**CL 36:2_36:4**

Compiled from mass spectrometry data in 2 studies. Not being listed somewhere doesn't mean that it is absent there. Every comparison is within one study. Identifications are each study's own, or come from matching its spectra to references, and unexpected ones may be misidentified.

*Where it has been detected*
• whole body (Haemonchus contortus) [1 study]
• liver (Mus musculus) [1 study]
• small intestine (Mus musculus) [1 study]